Tc00.1047053507811.30, ATP-dependent RNA helicase in Trypanosoma cruzi [Q4DDP2]

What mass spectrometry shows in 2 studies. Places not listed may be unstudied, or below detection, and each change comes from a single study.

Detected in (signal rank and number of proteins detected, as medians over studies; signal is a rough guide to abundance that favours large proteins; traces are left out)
• cultured cells (Trypanosoma cruzi with Rattus norvegicus)	rank 790 of 3100 (1 study)
• amastigotes	rank 2000 of 4700 (1 study)
• trypomastigotes	rank 2200 of 3400 (1 study)
• epimastigotes	rank 3200 of 7500 (1 study)
• cultured cells	rank 2200 of 3200 (1 study)

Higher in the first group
• metacyclic trypomastigotes vs epimastigotes — Trypanosoma cruzi Sylvio X10 metacyclic trypomastigotes purified from culture vs Trypanosoma cruzi Sylvio X10 epimastigotes from axenic culture — 2.2-fold (n=4)
• amastigotes vs epimastigotes — Trypanosoma cruzi Sylvio X10 amastigotes purified from infected H9-C2 cardiomyocyte cultures vs Trypanosoma cruzi Sylvio X10 epimastigotes from axenic culture — 4.9-fold (n=4)
• cell-derived trypomastigotes vs epimastigotes — Trypanosoma cruzi Sylvio X10 cell culture-derived trypomastigotes from infected H9-C2 cardiomyocyte cultures vs Trypanosoma cruzi Sylvio X10 epimastigotes from axenic culture — 3.4-fold (n=4)